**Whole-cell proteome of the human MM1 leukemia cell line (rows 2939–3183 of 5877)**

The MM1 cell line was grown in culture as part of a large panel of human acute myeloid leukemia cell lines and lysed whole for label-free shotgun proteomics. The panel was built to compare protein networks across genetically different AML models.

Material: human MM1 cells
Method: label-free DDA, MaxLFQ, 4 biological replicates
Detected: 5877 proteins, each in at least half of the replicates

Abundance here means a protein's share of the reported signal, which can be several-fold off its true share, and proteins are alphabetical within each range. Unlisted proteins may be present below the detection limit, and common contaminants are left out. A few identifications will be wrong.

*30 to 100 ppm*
gene,protein_name
ABR,Active breakpoint cluster region-related protein
ACSF3,"Malonate--CoA ligase ACSF3, mitochondrial"
ACSS1,"Acetyl-coenzyme A synthetase 2-like, mitochondrial"
ADD3,Gamma-adducin
AKT1,RAC-alpha serine/threonine-protein kinase
ALG1,Chitobiosyldiphosphodolichol beta-mannosyltransferase
ANLN,Anillin
ANO6,Anoctamin-6
ARFGEF2,Brefeldin A-inhibited guanine nucleotide-exchange protein 2
ARFIP1,Arfaptin-1
ARHGAP35,Rho GTPase-activating protein 35
ARID3A,AT-rich interactive domain-containing protein 3A
ARIH1,E3 ubiquitin-protein ligase ARIH1
ARMC10,Armadillo repeat-containing protein 10
ARMC8,Armadillo repeat-containing protein 8
ARMT1,Damage-control phosphatase ARMT1
ATAD1,Outer mitochondrial transmembrane helix translocase
ATP6V0A1,V-type proton ATPase 116 kDa subunit a 1
BABAM1,BRISC and BRCA1-A complex member 1
BAG5,BAG family molecular chaperone regulator 5
BCAT1,"Branched-chain-amino-acid aminotransferase, cytosolic"
BLOC1S5,Biogenesis of lysosome-related organelles complex 1 subunit 5
BMI1,Polycomb complex protein BMI-1
BNIP1,Vesicle transport protein SEC20
C19orf25,UPF0449 protein C19orf25
CBFA2T2,Protein CBFA2T2
CBX4,E3 SUMO-protein ligase CBX4
CC2D1A,Coiled-coil and C2 domain-containing protein 1A
CCDC51,Mitochondrial potassium channel
CD180,CD180 antigen
CDC23,Cell division cycle protein 23 homolog
CERS2,Ceramide synthase 2
CHAF1A,Chromatin assembly factor 1 subunit A
CIAO3,Cytosolic iron-sulfur assembly component 3
CIP2A,Protein CIP2A
CLPTM1,Putative lipid scramblase CLPTM1
CNOT3,CCR4-NOT transcription complex subunit 3
COG2,Conserved oligomeric Golgi complex subunit 2
COIL,Coilin
COMMD4,COMM domain-containing protein 4
COPS8,COP9 signalosome complex subunit 8
CREBBP,CREB-binding protein
CWF19L1,CWF19-like protein 1
DAGLB,Diacylglycerol lipase-beta
DBT,"Lipoamide acyltransferase component of branched-chain alpha-keto acid dehydrogenase complex, mitochondrial"
DCP1A,mRNA-decapping enzyme 1A
DDX52,Probable ATP-dependent RNA helicase DDX52
DIP2B,Disco-interacting protein 2 homolog B
DLG1,Disks large homolog 1
DNAJC5,DnaJ homolog subfamily C member 5
DYNC1LI2,Cytoplasmic dynein 1 light intermediate chain 2
EHMT1,Histone-lysine N-methyltransferase EHMT1
EIF2D,Eukaryotic translation initiation factor 2D
EMC7,Endoplasmic reticulum membrane protein complex subunit 7
EMC8,ER membrane protein complex subunit 8
ENO2,Gamma-enolase
ENY2,Transcription and mRNA export factor ENY2
EPN1,Epsin-1
ERCC5,DNA excision repair protein ERCC-5
ERGIC1,Endoplasmic reticulum-Golgi intermediate compartment protein 1
ERGIC3,Endoplasmic reticulum-Golgi intermediate compartment protein 3
EVI2B,Protein EVI2B
EXOC1,Exocyst complex component 1
EXOC5,Exocyst complex component 5
EXOSC3,Exosome complex component RRP40
EXOSC5,Exosome complex component RRP46
EXOSC9,Exosome complex component RRP45
FGD3,"FYVE, RhoGEF and PH domain-containing protein 3"
FHOD1,FH1/FH2 domain-containing protein 1
FLAD1,FAD synthase
FLI1,Friend leukemia integration 1 transcription factor
FNTB,Protein farnesyltransferase subunit beta
FUNDC2,FUN14 domain-containing protein 2
GALC,Galactocerebrosidase
GALK2,N-acetylgalactosamine kinase
GMPR2,GMP reductase 2
GNAQ,Guanine nucleotide-binding protein G(q) subunit alpha
GNL3L,Guanine nucleotide-binding protein-like 3-like protein
GOLGA8R,Golgin subfamily A member 8R
GOT1,"Aspartate aminotransferase, cytoplasmic"
GTPBP10,GTP-binding protein 10
HACL1,2-hydroxyacyl-CoA lyase 1
HDAC6,Protein deacetylase HDAC6
HEATR5B,HEAT repeat-containing protein 5B
HLA-E,"HLA class I histocompatibility antigen, alpha chain E"
HMMR,Hyaluronan mediated motility receptor
HSP90AB4P,Putative heat shock protein HSP 90-beta 4
IL16,Pro-interleukin-16
INTS4,Integrator complex subunit 4
ISOC1,Isochorismatase domain-containing protein 1
ITGA6,Integrin alpha-6
ITSN2,Intersectin-2
KDSR,3-ketodihydrosphingosine reductase
KIAA0930,Uncharacterized protein KIAA0930
KIFBP,KIF-binding protein
KPNA6,Importin subunit alpha-7
KRAS,GTPase KRas
KRR1,KRR1 small subunit processome component homolog
LILRB4,Leukocyte immunoglobulin-like receptor subfamily B member 4
LPP,Lipoma-preferred partner
LRRC8D,Volume-regulated anion channel subunit LRRC8D
LTV1,Protein LTV1 homolog
LZIC,Protein LZIC
MAFG,Transcription factor MafG
MAGED2,Melanoma-associated antigen D2
MAIP1,"m-AAA protease-interacting protein 1, mitochondrial"
MAP4K4,Mitogen-activated protein kinase kinase kinase kinase 4
MARK2,Serine/threonine-protein kinase MARK2
MFSD1,Lysosomal dipeptide transporter MFSD1
MGAT2,"Alpha-1,6-mannosyl-glycoprotein 2-beta-N-acetylglucosaminyltransferase"
MGMT,Methylated-DNA--protein-cysteine methyltransferase
MLH1,DNA mismatch repair protein Mlh1
MMUT,"Methylmalonyl-CoA mutase, mitochondrial"
MRPL11,Large ribosomal subunit protein uL11m
MRPL19,Large ribosomal subunit protein bL19m
MRPL3,Large ribosomal subunit protein uL3m
MRPL47,Large ribosomal subunit protein uL29m
MRPL49,Large ribosomal subunit protein mL49
MRPL50,Large ribosomal subunit protein mL50
MRPL9,Large ribosomal subunit protein bL9m
MRPS18A,Large ribosomal subunit protein mL66
MRPS30,Large ribosomal subunit protein mL65
MRPS35,Small ribosomal subunit protein mS35
MSH3,DNA mismatch repair protein Msh3
MT-CO1,Cytochrome c oxidase subunit 1
MYO5A,Unconventional myosin-Va
NADK2,"NAD kinase 2, mitochondrial"
NAXD,ATP-dependent (S)-NAD(P)H-hydrate dehydratase
NBEAL2,Neurobeachin-like protein 2
NCBP3,Nuclear cap-binding protein subunit 3
NCF1/NCF1B/NCF1C,Neutrophil cytosol factor 1
NDRG3,Protein NDRG3
NDUFA12,NADH dehydrogenase [ubiquinone] 1 alpha subcomplex subunit 12
NDUFB1,NADH dehydrogenase [ubiquinone] 1 beta subcomplex subunit 1
NDUFB4,NADH dehydrogenase [ubiquinone] 1 beta subcomplex subunit 4
NDUFS4,"NADH dehydrogenase [ubiquinone] iron-sulfur protein 4, mitochondrial"
NENF,Neudesin
NGLY1,Peptide-N(4)-(N-acetyl-beta-glucosaminyl)asparagine amidase
NLRX1,NLR family member X1
NOL11,Nucleolar protein 11
NOL8,Nucleolar protein 8
NPTN,Neuroplastin
NRBF2,Nuclear receptor-binding factor 2
NSUN5,28S rRNA (cytosine-C(5))-methyltransferase
NT5C,"5'(3')-deoxyribonucleotidase, cytosolic type"
NTMT1,N-terminal Xaa-Pro-Lys N-methyltransferase 1
NUCB1,Nucleobindin-1
NUDCD2,NudC domain-containing protein 2
NUDT2,Bis(5'-nucleosyl)-tetraphosphatase [asymmetrical]
NUDT7,Peroxisomal coenzyme A diphosphatase NUDT7
OGFOD1,Prolyl 3-hydroxylase OGFOD1
PARP4,Protein mono-ADP-ribosyltransferase PARP4
PC,"Pyruvate carboxylase, mitochondrial"
PCF11,Pre-mRNA cleavage complex 2 protein Pcf11
PDP1,"[Pyruvate dehydrogenase [acetyl-transferring]]-phosphatase 1, mitochondrial"
PGGT1B,Geranylgeranyl transferase type-1 subunit beta
PHF6,PHD finger protein 6
PHKG2,"Phosphorylase b kinase gamma catalytic chain, liver/testis isoform"
PIGK,GPI-anchor transamidase
PIK3CG,"Phosphatidylinositol 4,5-bisphosphate 3-kinase catalytic subunit gamma isoform"
POLR2I,DNA-directed RNA polymerase II subunit RPB9
PPAN,Suppressor of SWI4 1 homolog
PPP1R18,Phostensin
PPP1R9B,Neurabin-2
PPP4C,Serine/threonine-protein phosphatase 4 catalytic subunit
PPP6R2,Serine/threonine-protein phosphatase 6 regulatory subunit 2
PPWD1,Peptidylprolyl isomerase domain and WD repeat-containing protein 1
PQBP1,Polyglutamine-binding protein 1
PRKAG1,5'-AMP-activated protein kinase subunit gamma-1
PRMT3,Protein arginine N-methyltransferase 3
PSMB5,Proteasome subunit beta type-5
PWP1,Periodic tryptophan protein 1 homolog
QDPR,Dihydropteridine reductase
QRICH1,Transcriptional regulator QRICH1
RAB21,Ras-related protein Rab-21
RANBP9,Ran-binding protein 9
RBBP5,Retinoblastoma-binding protein 5
RDH14,Retinol dehydrogenase 14
REXO4,RNA exonuclease 4
RIC8A,Chaperone Ric-8A
RPAP1,RNA polymerase II-associated protein 1
RPP40,Ribonuclease P protein subunit p40
RRM2,Ribonucleoside-diphosphate reductase subunit M2
RRP15,RRP15-like protein
RRP8,Ribosomal RNA-processing protein 8
RTCA,RNA 3'-terminal phosphate cyclase
SCLY,Selenocysteine lyase
SEPHS2,"Selenide, water dikinase 2"
SHMT1,"Serine hydroxymethyltransferase, cytosolic"
SLC25A12,"Electrogenic aspartate/glutamate antiporter SLC25A12, mitochondrial"
SLC25A22,Mitochondrial glutamate carrier 1
SMAD2,Mothers against decapentaplegic homolog 2
SNAPIN,SNARE-associated protein Snapin
SREK1,Splicing regulatory glutamine/lysine-rich protein 1
SSU72,RNA polymerase II subunit A C-terminal domain phosphatase SSU72
STX3,Syntaxin-3
SUZ12,Polycomb protein SUZ12
TAB1,TGF-beta-activated kinase 1 and MAP3K7-binding protein 1
TBC1D9B,TBC1 domain family member 9B
TBK1,Serine/threonine-protein kinase TBK1
TELO2,Telomere length regulation protein TEL2 homolog
TEX2,Testis-expressed protein 2
TFCP2,Alpha-globin transcription factor CP2
THEM6,Protein THEM6
THOC7,THO complex subunit 7
THTPA,Thiamine-triphosphatase
TIMM10,Mitochondrial import inner membrane translocase subunit Tim10
TIMMDC1,"Complex I assembly factor TIMMDC1, mitochondrial"
TMA16,Translation machinery-associated protein 16
TMBIM6,Bax inhibitor 1
TMEM63A,Mechanosensitive cation channel TMEM63A
TMX4,Thioredoxin-related transmembrane protein 4
TOR1AIP2,Torsin-1A-interacting protein 2
TPMT,Thiopurine S-methyltransferase
TRAF3IP3,TRAF3-interacting JNK-activating modulator
TRIM24,Transcription intermediary factor 1-alpha
TRIP6,Thyroid receptor-interacting protein 6
TRMT1L,tRNA (guanine(27)-N(2))-dimethyltransferase
TSR1,Pre-rRNA-processing protein TSR1 homolog
TTF2,Transcription termination factor 2
TXLNG,Gamma-taxilin
UAP1,UDP-N-acetylhexosamine pyrophosphorylase
UBAC2,Ubiquitin-associated domain-containing protein 2
UBE2L6,Ubiquitin/ISG15-conjugating enzyme E2 L6
UBE2Z,Ubiquitin-conjugating enzyme E2 Z
USP11,Ubiquitin carboxyl-terminal hydrolase 11
UTP18,U3 small nucleolar RNA-associated protein 18 homolog
VKORC1L1,Vitamin K epoxide reductase complex subunit 1-like protein 1
VTI1B,Vesicle transport through interaction with t-SNAREs homolog 1B
WASHC4,WASH complex subunit 4
WDR44,WD repeat-containing protein 44
WDR55,WD repeat-containing protein 55
WDR74,WD repeat-containing protein 74
ZMYM4,Zinc finger MYM-type protein 4
ZNG1B,Zinc-regulated GTPase metalloprotein activator 1B

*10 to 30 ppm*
symbol,protein
CFDP1,Craniofacial development protein 1
DENND10/DENND10P1,DENN domain-containing protein 10
EDEM3,ER degradation-enhancing alpha-mannosidase-like protein 3
LNPK,Endoplasmic reticulum junction formation protein lunapark
MED1,Mediator of RNA polymerase II transcription subunit 1
NRBP1,Nuclear receptor-binding protein
NUBP1,Cytosolic Fe-S cluster assembly factor NUBP1
RSBN1L,Lysine-specific demethylase RSBN1L
TBC1D10B,TBC1 domain family member 10B
TOR1B,Torsin-1B